# Extracellular vesicle proteins from human iPSC-derived astrocytes after 14 days of TNFα and IL-1β versus unstimulated cells [1-260 of 521]

Human iPSC-derived astrocytes were kept for 14 days in medium containing 10 ng/mL TNFα and 10 ng/mL IL-1β, refreshed after one week, or in plain medium. Small extracellular vesicles were collected from the supernatant by differential ultracentrifugation. These pro-inflammatory cytokines activate NF-κB and interferon-like programmes and shift astrocytes away from their homeostatic support functions.

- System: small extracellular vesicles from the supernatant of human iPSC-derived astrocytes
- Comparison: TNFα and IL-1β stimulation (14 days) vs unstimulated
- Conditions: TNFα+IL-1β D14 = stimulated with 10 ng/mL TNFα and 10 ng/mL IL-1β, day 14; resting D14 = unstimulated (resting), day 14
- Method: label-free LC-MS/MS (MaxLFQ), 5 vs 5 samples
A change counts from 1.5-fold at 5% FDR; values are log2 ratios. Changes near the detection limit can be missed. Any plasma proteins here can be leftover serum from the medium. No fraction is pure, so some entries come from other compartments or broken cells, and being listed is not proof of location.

Of 2606 proteins tested, 223 were higher and 298 lower in “TNFα+IL-1β D14” than in “resting D14”.

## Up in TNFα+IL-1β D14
- IFIT1 (Antiviral innate immune response effector IFIT1)  +6.5, 5/5 agree, q=0.0006
- SOD2 (Superoxide dismutase [Mn], mitochondrial)  +5.6, 5/5 agree, q=0.0002
- ICAM1 (Intercellular adhesion molecule 1)  +4.0, 5/5 agree, q=0.0001
- NFKB1 (Nuclear factor NF-kappa-B p105 subunit)  +3.9, 5/5 agree, q=0.0001
- RHBDF2 (Inactive rhomboid protein 2)  +3.9, 5/5 agree, q=0.004
- ANPEP (Aminopeptidase N)  +3.2, 5/5 agree, q=0.0002
- PSMB10 (Proteasome subunit beta type-10)  +3.0, 5/5 agree, q=0.002
- CD82 (CD82 antigen)  +3.0, 5/5 agree, q=0.0001
- VCAM1 (Vascular cell adhesion protein 1)  +2.8, 5/5 agree, q=0.0001
- P4HA2 (Prolyl 4-hydroxylase subunit alpha-2)  +2.8, 4/4 agree, q=0.006
- HLA-B (HLA class I histocompatibility antigen, B alpha chain)  +2.6, 5/5 agree, q=0.0001
- PSMB9 (Proteasome subunit beta type-9)  +2.6, 5/5 agree, q=0.0001
- LAP3 (Cytosol aminopeptidase)  +2.6, 5/5 agree, q=0.0002
- HLA-A (HLA class I histocompatibility antigen, A alpha chain)  +2.6, 5/5 agree, q=0.0002
- BTN3A1 (Butyrophilin subfamily 3 member A1)  +2.5, 5/5 agree, q=0.03
- PTBP1 (Polypyrimidine tract-binding protein 1)  +2.5, 5/5 agree, q=0.0002
- DHX9 (ATP-dependent RNA helicase A)  +2.4, 4/4 agree, q=0.003
- HNRNPL (Heterogeneous nuclear ribonucleoprotein L)  +2.2, 5/5 agree, q=0.006
- HNRNPA3 (Heterogeneous nuclear ribonucleoprotein A3)  +2.2, 4/4 agree, q=0.003
- DDX39B (Spliceosome RNA helicase DDX39B)  +2.2, 5/5 agree, q=0.004
- ENPP1 (Ectonucleotide pyrophosphatase/phosphodiesterase family member 1)  +2.1, 5/5 agree, q=0.005
- PSMB8 (Proteasome subunit beta type-8)  +2.1, 5/5 agree, q=0.0005
- DDX17 (Probable ATP-dependent RNA helicase DDX17)  +2.1, 5/5 agree, q=0.003
- CEMIP (Cell migration-inducing and hyaluronan-binding protein)  +2.0, 5/5 agree, q=0.05
- STAT1 (Signal transducer and activator of transcription 1-alpha/beta)  +2.0, 5/5 agree, q=0.0008
- HNRNPM (Heterogeneous nuclear ribonucleoprotein M)  +2.0, 5/5 agree, q=0.01
- HLA-C (HLA class I histocompatibility antigen, C alpha chain)  +1.9, 5/5 agree, q=0.002
- PSME2 (Proteasome activator complex subunit 2)  +1.9, 5/5 agree, q=0.0001
- SRSF1 (Serine/arginine-rich splicing factor 1)  +1.9, 5/5 agree, q=0.02
- NAMPT (Nicotinamide phosphoribosyltransferase)  +1.9, 5/5 agree, q=0.005
- SRSF2 (Serine/arginine-rich splicing factor 2)  +1.9, 3/3 agree, q=0.03
- SLC12A7 (Solute carrier family 12 member 7)  +1.9, 5/5 agree, q=0.004
- LYN (Tyrosine-protein kinase Lyn)  +1.8, 5/5 agree, q=0.02
- ATP13A1 (Endoplasmic reticulum transmembrane helix translocase)  +1.8, 4/4 agree, q=0.02
- B2M (Beta-2-microglobulin)  +1.8, 5/5 agree, q=0.0002
- ITGA2 (Integrin alpha-2)  +1.8, 5/5 agree, q=0.002
- HNRNPA1/HNRNPA1L2 (Heterogeneous nuclear ribonucleoprotein A1)  +1.8, 5/5 agree, q=0.009
- SHMT2 (Serine hydroxymethyltransferase, mitochondrial)  +1.7, 5/5 agree, q=0.02
- HNRNPA2B1 (Heterogeneous nuclear ribonucleoproteins A2/B1)  +1.7, 5/5 agree, q=0.008
- PSME1 (Proteasome activator complex subunit 1)  +1.7, 5/5 agree, q=0.0001
- HNRNPK (Heterogeneous nuclear ribonucleoprotein K)  +1.7, 5/5 agree, q=0.006
- APOL2 (Apolipoprotein L2)  +1.7, 4/4 agree, q=0.01
- LMNB1 (Lamin-B1)  +1.7, 4/4 agree, q=0.01
- SVIL (Supervillin)  +1.7, 5/5 agree, q=0.005
- ACO2 (Aconitate hydratase, mitochondrial)  +1.6, 5/5 agree, q=0.005
- EMP3 (Epithelial membrane protein 3)  +1.6, 3/3 agree, q=0.05
- LMAN1 (Protein ERGIC-53)  +1.6, 5/5 agree, q=0.04
- GFPT2 (Glutamine--fructose-6-phosphate aminotransferase [isomerizing] 2)  +1.6, 5/5 agree, q=0.008
- APEX1 (DNA repair nuclease/redox regulator APEX1)  +1.6, 3/3 agree, q=0.03
- HNRNPH1 (Heterogeneous nuclear ribonucleoprotein H)  +1.6, 5/5 agree, q=0.006
- RAB32 (Ras-related protein Rab-32)  +1.6, 4/4 agree, q=0.05
- APOE (Apolipoprotein E)  +1.6, 5/5 agree, q=0.02
- RAB27A (Ras-related protein Rab-27A)  +1.6, 5/5 agree, q=0.03
- HUWE1 (E3 ubiquitin-protein ligase HUWE1)  +1.5, 5/5 agree, q=0.01
- HNRNPD (Heterogeneous nuclear ribonucleoprotein D0)  +1.5, 5/5 agree, q=0.002
- SLC39A14 (Metal cation symporter ZIP14)  +1.5, 5/5 agree, q=0.01
- NRP2 (Neuropilin-2)  +1.5, 5/5 agree, q=0.01
- TM9SF4 (Transmembrane 9 superfamily member 4)  +1.5, 5/5 agree, q=0.04
- ECPAS (Proteasome adapter and scaffold protein ECM29)  +1.5, 5/5 agree, q=0.006
- DNM1 (Dynamin-1)  +1.4, 5/5 agree, q=0.009
- NT5E (5'-nucleotidase)  +1.4, 5/5 agree, q=0.004
- GCLM (Glutamate--cysteine ligase regulatory subunit)  +1.4, 5/5 agree, q=0.001
- ABCC4 (ATP-binding cassette sub-family C member 4)  +1.4, 5/5 agree, q=0.007
- ROCK1 (Rho-associated protein kinase 1)  +1.4, 5/5 agree, q=0.01
- EPB41 (Protein 4.1)  +1.4, 5/5 agree, q=0.003
- ITGA1 (Integrin alpha-1)  +1.4, 5/5 agree, q=0.006
- ILVBL (2-hydroxyacyl-CoA lyase 2)  +1.4, 5/5 agree, q=0.02
- ISG15 (Ubiquitin-like protein ISG15)  +1.4, 5/5 agree, q=0.02
- TRIM16 (Tripartite motif-containing protein 16)  +1.3, 5/5 agree, q=0.02
- RAB3GAP2 (Rab3 GTPase-activating protein non-catalytic subunit)  +1.3, 5/5 agree, q=0.01
- WARS1 (Tryptophan--tRNA ligase, cytoplasmic)  +1.3, 5/5 agree, q=0.0004
- CKAP4 (Cytoskeleton-associated protein 4)  +1.3, 5/5 agree, q=0.02
- XRCC5 (X-ray repair cross-complementing protein 5)  +1.3, 5/5 agree, q=0.04
- GBP1 (Guanylate-binding protein 1)  +1.3, 5/5 agree, q=0.0002
- BTN3A3 (Butyrophilin subfamily 3 member A3)  +1.3, 5/5 agree, q=0.01
- LSS (Lanosterol synthase)  +1.3, 5/5 agree, q=0.01
- TRIO (Triple functional domain protein)  +1.3, 5/5 agree, q=0.05
- ABCC1 (Multidrug resistance-associated protein 1)  +1.3, 5/5 agree, q=0.003
- EIF3B (Eukaryotic translation initiation factor 3 subunit B)  +1.3, 5/5 agree, q=0.004
- FSD1 (Fibronectin type III and SPRY domain-containing protein 1)  +1.3, 4/4 agree, q=0.02
- PDLIM4 (PDZ and LIM domain protein 4)  +1.2, 5/5 agree, q=0.01
- RPL30 (Large ribosomal subunit protein eL30)  +1.2, 5/5 agree, q=0.009
- ARL6IP5 (PRA1 family protein 3)  +1.2, 5/5 agree, q=0.03
- KARS1 (Lysine--tRNA ligase)  +1.2, 5/5 agree, q=0.006
- PGRMC1 (Membrane-associated progesterone receptor component 1)  +1.2, 5/5 agree, q=0.03
- STAT2 (Signal transducer and activator of transcription 2)  +1.2, 5/5 agree, q=0.003
- EIF3A (Eukaryotic translation initiation factor 3 subunit A)  +1.2, 5/5 agree, q=0.02
- CBR3 (Carbonyl reductase [NADPH] 3)  +1.2, 5/5 agree, q=0.02
- SERPINB8 (Serpin B8)  +1.2, 5/5 agree, q=0.003
- ATL1 (Atlastin-1)  +1.2, 5/5 agree, q=0.05
- DNPEP (Aspartyl aminopeptidase)  +1.2, 5/5 agree, q=0.04
- DHCR24 (Delta(24)-sterol reductase)  +1.2, 4/4 agree, q=0.04
- RPL21 (Large ribosomal subunit protein eL21)  +1.2, 5/5 agree, q=0.005
- OGFR (Opioid growth factor receptor)  +1.2, 4/4 agree, q=0.03
- GOT2 (Aspartate aminotransferase, mitochondrial)  +1.2, 5/5 agree, q=0.02
- CTPS1 (CTP synthase 1)  +1.2, 5/5 agree, q=0.02
- ATP2A2 (Sarcoplasmic/endoplasmic reticulum calcium ATPase 2)  +1.1, 5/5 agree, q=0.02
- LMNA (Prelamin-A/C)  +1.1, 4/5 agree, q=0.05
- SF3B3 (Splicing factor 3B subunit 3)  +1.1, 5/5 agree, q=0.007
- NNMT (Nicotinamide N-methyltransferase)  +1.1, 5/5 agree, q=0.01
- FKBP10 (Peptidyl-prolyl cis-trans isomerase FKBP10)  +1.1, 5/5 agree, q=0.03
- RPS27L (Ribosomal protein eS27-like)  +1.1, 5/5 agree, q=0.02
- OPTN (Optineurin)  +1.1, 5/5 agree, q=0.005
- COPA (Coatomer subunit alpha)  +1.1, 5/5 agree, q=0.005
- HNRNPR (Heterogeneous nuclear ribonucleoprotein R)  +1.0, 5/5 agree, q=0.02
- CXCR4 (C-X-C chemokine receptor type 4)  +1.0, 5/5 agree, q=0.008
- DDOST (Dolichyl-diphosphooligosaccharide--protein glycosyltransferase 48 kDa subunit)  +1.0, 5/5 agree, q=0.03
- POR (NADPH--cytochrome P450 reductase)  +1.0, 4/5 agree, q=0.03
- QARS1 (Glutamine--tRNA ligase)  +1.0, 5/5 agree, q=0.006
- ATL3 (Atlastin-3)  +1.0, 5/5 agree, q=0.03
- LRPAP1 (Alpha-2-macroglobulin receptor-associated protein)  +1.0, 4/4 agree, q=0.04
- ARHGAP17 (Rho GTPase-activating protein 17)  +1.0, 5/5 agree, q=0.02
- MYH9 (Myosin-9)  +1.0, 5/5 agree, q=0.002
- SEC24D (Protein transport protein Sec24D)  +1.0, 5/5 agree, q=0.01
- LNPEP (Leucyl-cystinyl aminopeptidase)  +1.0, 5/5 agree, q=0.04
- HM13 (Signal peptide peptidase)  +1.0, 5/5 agree, q=0.02
- RARS1 (Arginine--tRNA ligase, cytoplasmic)  +1.0, 5/5 agree, q=0.003

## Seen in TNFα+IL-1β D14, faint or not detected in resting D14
- MX1 (Interferon-induced GTP-binding protein Mx1)  5/5 replicates
- GGT5 (Glutathione hydrolase 5 proenzyme)  5/5 replicates
- IFIT3 (Interferon-induced protein with tetratricopeptide repeats 3)  5/5 replicates
- OAS2 (2'-5'-oligoadenylate synthase 2)  5/5 replicates
- TAP1 (Antigen peptide transporter 1)  5/5 replicates
- TNFAIP3 (Tumor necrosis factor alpha-induced protein 3)  5/5 replicates
- OAS3 (2'-5'-oligoadenylate synthase 3)  5/5 replicates
- CMTM6 (CKLF-like MARVEL transmembrane domain-containing protein 6)  4/5 replicates
- CD70 (CD70 antigen)  5/5 replicates
- GBP2 (Guanylate-binding protein 2)  5/5 replicates
- TRAF1 (TNF receptor-associated factor 1)  4/5 replicates
- CD38 (ADP-ribosyl cyclase/cyclic ADP-ribose hydrolase 1)  5/5 replicates
- CASP1 (Caspase-1)  5/5 replicates
- TAPBP (Tapasin)  5/5 replicates
- TYMP (Thymidine phosphorylase)  4/5 replicates
- C1S (Complement C1s subcomponent)  5/5 replicates

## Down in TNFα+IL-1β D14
- CTNND2 (Catenin delta-2)  -3.6, 5/5 agree, q=0.004
- SNTB1 (Beta-1-syntrophin)  -3.4, 5/5 agree, q=0.0002
- TTYH1 (Protein tweety homolog 1)  -3.3, 5/5 agree, q=0.0004
- CAPS (Calcyphosin)  -3.3, 2/2 agree, q=0.003
- CRYAB (Alpha-crystallin B chain)  -3.3, 5/5 agree, q=0.02
- GJA1 (Gap junction alpha-1 protein)  -3.0, 5/5 agree, q=0.0002
- ATP1A2 (Sodium/potassium-transporting ATPase subunit alpha-2)  -3.0, 4/4 agree, q=0.009
- MMP15 (Matrix metalloproteinase-15)  -2.8, 5/5 agree, q=0.002
- PTPRF (Receptor-type tyrosine-protein phosphatase F)  -2.8, 5/5 agree, q=0.002
- HTRA1 (Serine protease HTRA1)  -2.7, 5/5 agree, q=0.0006
- GRIA1 (Glutamate receptor 1)  -2.5, 4/4 agree, q=0.005
- CHL1 (Neural cell adhesion molecule L1-like protein)  -2.5, 5/5 agree, q=0.002
- ELN (Elastin)  -2.5, 5/5 agree, q=0.006
- PCDH10 (Protocadherin-10)  -2.4, 2/2 agree, q=0.03
- ILDR2 (Immunoglobulin-like domain-containing receptor 2)  -2.4, 5/5 agree, q=0.01
- EPHA4 (Ephrin type-A receptor 4)  -2.3, 5/5 agree, q=0.0003
- IGFBP2 (Insulin-like growth factor-binding protein 2)  -2.3, 5/5 agree, q=0.004
- ABTB3 (Ankyrin repeat- and BTB/POZ domain-containing protein 3)  -2.3, 5/5 agree, q=0.02
- CSPG5 (Chondroitin sulfate proteoglycan 5)  -2.2, 4/4 agree, q=0.005
- FMN2 (Formin-2)  -2.2, 4/4 agree, q=0.009
- HK1 (Hexokinase-1)  -2.2, 5/5 agree, q=0.0002
- ITM2C (Integral membrane protein 2C)  -2.2, 4/4 agree, q=0.006
- CTNNA2 (Catenin alpha-2)  -2.2, 5/5 agree, q=0.0002
- TTYH2 (Protein tweety homolog 2)  -2.2, 5/5 agree, q=0.001
- SLC38A3 (Sodium-coupled neutral amino acid transporter 3)  -2.1, 4/4 agree, q=0.03
- LAMA1 (Laminin subunit alpha-1)  -2.1, 4/4 agree, q=0.009
- SLC15A2 (Solute carrier family 15 member 2)  -2.1, 3/3 agree, q=0.003
- SFRP1 (Secreted frizzled-related protein 1)  -2.1, 5/5 agree, q=0.04
- PLP1 (Myelin proteolipid protein)  -2.1, 5/5 agree, q=0.004
- SERINC5 (Serine incorporator 5)  -2.0, 5/5 agree, q=0.0002
- PROM1 (Prominin-1)  -2.0, 5/5 agree, q=0.003
- TSPAN4 (Tetraspanin-4)  -2.0, 4/4 agree, q=0.05
- GPC1 (Glypican-1)  -2.0, 5/5 agree, q=0.001
- MPDZ (Multiple PDZ domain protein)  -2.0, 5/5 agree, q=0.03
- GPC4 (Glypican-4)  -2.0, 5/5 agree, q=0.0002
- DAG1 (Dystroglycan 1)  -2.0, 5/5 agree, q=0.0001
- TENM2 (Teneurin-2)  -1.9, 5/5 agree, q=0.003
- LRATD2 (Protein LRATD2)  -1.9, 4/4 agree, q=0.02
- PTPRZ1 (Receptor-type tyrosine-protein phosphatase zeta)  -1.9, 5/5 agree, q=0.004
- ANKRD50 (Ankyrin repeat domain-containing protein 50)  -1.9, 5/5 agree, q=0.01
- CHODL (Chondrolectin)  -1.8, 3/3 agree, q=0.04
- MATN2 (Matrilin-2)  -1.8, 3/3 agree, q=0.03
- BICD1 (Protein bicaudal D homolog 1)  -1.8, 2/2 agree, q=0.01
- GAS7 (Growth arrest-specific protein 7)  -1.8, 3/3 agree, q=0.04
- ARHGEF10 (Rho guanine nucleotide exchange factor 10)  -1.8, 3/3 agree, q=0.04
- FSTL1 (Follistatin-related protein 1)  -1.8, 5/5 agree, q=0.005
- SDC2 (Syndecan-2)  -1.8, 5/5 agree, q=0.0004
- SDCBP (Syntenin-1)  -1.8, 5/5 agree, q=0.002
- CFI (Complement factor I)  -1.8, 4/4 agree, q=0.007
- EPB41L1 (Erythrocyte membrane protein band 4.1 like 1)  -1.8, 5/5 agree, q=0.004
- BBOX1 (Gamma-butyrobetaine dioxygenase)  -1.8, 5/5 agree, q=0.01
- PALM3 (Paralemmin-3)  -1.7, 5/5 agree, q=0.01
- MVB12B (Multivesicular body subunit 12B)  -1.7, 5/5 agree, q=0.004
- AK1 (Adenylate kinase isoenzyme 1)  -1.7, 5/5 agree, q=0.04
- VASN (Vasorin)  -1.7, 5/5 agree, q=0.003
- GPM6A (Neuronal membrane glycoprotein M6-a)  -1.7, 5/5 agree, q=0.007
- GULP1 (PTB domain-containing engulfment adapter protein 1)  -1.7, 4/4 agree, q=0.004
- NOTCH1 (Neurogenic locus notch homolog protein 1)  -1.7, 5/5 agree, q=0.0002
- MEGF10 (Multiple epidermal growth factor-like domains protein 10)  -1.7, 5/5 agree, q=0.002
- NKAIN3 (Sodium/potassium-transporting ATPase subunit beta-1-interacting protein 3)  -1.6, 5/5 agree, q=0.004
- RGS20 (Regulator of G-protein signaling 20)  -1.6, 2/2 agree, q=0.05
- ITGA11 (Integrin alpha-11)  -1.6, 4/4 agree, q=0.02
- CADM3 (Cell adhesion molecule 3)  -1.6, 5/5 agree, q=0.03
- SLC20A2 (Sodium-dependent phosphate transporter 2)  -1.6, 5/5 agree, q=0.004
- NLGN1 (Neuroligin-1)  -1.6, 4/4 agree, q=0.01
- ADGRG1 (Adhesion G-protein coupled receptor G1)  -1.6, 5/5 agree, q=0.04
- IGSF8 (Immunoglobulin superfamily member 8)  -1.6, 5/5 agree, q=0.001
- PAG1 (Phosphoprotein associated with glycosphingolipid-enriched microdomains 1)  -1.6, 3/3 agree, q=0.02
- ITSN1 (Intersectin-1)  -1.6, 5/5 agree, q=0.002
- SDC3 (Syndecan-3)  -1.5, 3/3 agree, q=0.008
- TENM3 (Teneurin-3)  -1.5, 5/5 agree, q=0.0002
- VPS37B (Vacuolar protein sorting-associated protein 37B)  -1.5, 5/5 agree, q=0.0002
- FAM171A2 (Protein FAM171A2)  -1.5, 5/5 agree, q=0.003
- DCLK2 (Serine/threonine-protein kinase DCLK2)  -1.5, 4/4 agree, q=0.01
- SHISA4 (Protein shisa-4)  -1.5, 2/2 agree, q=0.02
- SNCA (Alpha-synuclein)  -1.5, 5/5 agree, q=0.003
- ADGRL3 (Adhesion G protein-coupled receptor L3)  -1.5, 5/5 agree, q=0.006
- PCDHGC3 (Protocadherin gamma-C3)  -1.4, 5/5 agree, q=0.02
- CD9 (CD9 antigen)  -1.4, 5/5 agree, q=0.003
- PCDH9 (Protocadherin-9)  -1.4, 2/2 agree, q=0.04
- SORBS1 (Sorbin and SH3 domain-containing protein 1)  -1.4, 5/5 agree, q=0.02
- CBARP (Voltage-dependent calcium channel beta subunit-associated regulatory protein)  -1.4, 5/5 agree, q=0.006
- CACHD1 (VWFA and cache domain-containing protein 1)  -1.4, 5/5 agree, q=0.003
- C1QL1 (C1q-related factor)  -1.4, 3/3 agree, q=0.01
- PLSCR3 (Phospholipid scramblase 3)  -1.4, 5/5 agree, q=0.02
- OCLN (Occludin)  -1.4, 4/4 agree, q=0.009
- PDE1C (Dual specificity calcium/calmodulin-dependent 3',5'-cyclic nucleotide phosphodiesterase 1C)  -1.4, 5/5 agree, q=0.0002
- NEDD4L (E3 ubiquitin-protein ligase NEDD4-like)  -1.4, 5/5 agree, q=0.002
- NHERF2 (Na(+)/H(+) exchange regulatory cofactor NHE-RF2)  -1.4, 5/5 agree, q=0.009
- BCHE (Cholinesterase)  -1.4, 4/4 agree, q=0.006
- UTRN (Utrophin)  -1.4, 5/5 agree, q=0.006
- NCAM2 (Neural cell adhesion molecule 2)  -1.4, 5/5 agree, q=0.008
- NEGR1 (Neuronal growth regulator 1)  -1.4, 3/3 agree, q=0.01
- TTYH3 (Protein tweety homolog 3)  -1.4, 5/5 agree, q=0.002
- DDAH1 (N(G),N(G)-dimethylarginine dimethylaminohydrolase 1)  -1.3, 5/5 agree, q=0.002
- JAM3 (Junctional adhesion molecule C)  -1.3, 5/5 agree, q=0.002
- OLFML2B (Olfactomedin-like protein 2B)  -1.3, 5/5 agree, q=0.01
- BAIAP2 (BAR/IMD domain-containing adapter protein 2)  -1.3, 5/5 agree, q=0.001
- NID1 (Nidogen-1)  -1.3, 5/5 agree, q=0.01
- CCDC50 (Coiled-coil domain-containing protein 50)  -1.3, 4/4 agree, q=0.005
- SLCO3A1 (Solute carrier organic anion transporter family member 3A1)  -1.3, 4/4 agree, q=0.01
- CD99 (CD99 antigen)  -1.3, 5/5 agree, q=0.01
- F3 (Tissue factor)  -1.3, 5/5 agree, q=0.01
- FMNL2 (Formin-like protein 2)  -1.3, 5/5 agree, q=0.003
- NRCAM (Neuronal cell adhesion molecule)  -1.3, 5/5 agree, q=0.03
- CHMP5 (Charged multivesicular body protein 5)  -1.3, 5/5 agree, q=0.006
- CD99L2 (CD99 antigen-like protein 2)  -1.3, 5/5 agree, q=0.004
- APLP2 (Amyloid beta precursor like protein 2)  -1.3, 3/3 agree, q=0.03
- PALM (Paralemmin-1)  -1.3, 5/5 agree, q=0.003
- PLD3 (5'-3' exonuclease PLD3)  -1.2, 5/5 agree, q=0.001
- CADM4 (Cell adhesion molecule 4)  -1.2, 5/5 agree, q=0.005
- ENAH (Protein enabled homolog)  -1.2, 5/5 agree, q=0.004
- EZR (Ezrin)  -1.2, 5/5 agree, q=0.002
- TMEFF1 (Tomoregulin-1)  -1.2, 5/5 agree, q=0.03
- C1orf198 (Uncharacterized protein C1orf198)  -1.2, 4/4 agree, q=0.03
- NLGN4X (Neuroligin-4, X-linked)  -1.2, 5/5 agree, q=0.009
- APP (Amyloid-beta precursor protein)  -1.2, 5/5 agree, q=0.01
- SRGAP3 (SLIT-ROBO Rho GTPase-activating protein 3)  -1.2, 5/5 agree, q=0.004

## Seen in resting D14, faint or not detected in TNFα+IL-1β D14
- LEFTY2/LEFTY1 (Left-right determination factor 2)  4/5 replicates
- COL26A1 (Collagen alpha-1(XXVI) chain)  4/5 replicates
- C4A (Complement C4-A)  4/5 replicates
- GDPD5 (Glycerophosphodiester phosphodiesterase domain-containing protein 5)  4/5 replicates
- C2orf72 (Uncharacterized protein C2orf72)  5/5 replicates
- KIAA1549 (UPF0606 protein KIAA1549)  4/5 replicates
- CADM2 (Cell adhesion molecule 2)  5/5 replicates
- DIRAS2 (GTP-binding protein Di-Ras2)  4/5 replicates
- NLGN3 (Neuroligin-3)  4/5 replicates

Vesicles from stimulated cells gain interferon and NF-κB targets (IFIT1, MX1, OAS2, OAS3, STAT1, SOD2, ICAM1, VCAM1) and the antigen-presentation machinery, including immunoproteasome subunits PSMB8, PSMB9 and PSMB10, TAP1 and class I HLA chains; RNA-binding proteins such as hnRNPs, DHX9 and SRSF1 also rise. Homeostatic astrocyte membrane proteins such as connexin-43 (GJA1), ATP1A2, SLC38A3, TTYH1 and CSPG5 fall, which fits a shift to a reactive state. The 100,000 × g pellet is a crude vesicle fraction, so part of these differences may reflect co-sedimenting material rather than vesicle cargo. The five replicates per group are independent cultures of astrocytes derived from iPSC lines of only two donors, so they are not five separate individuals.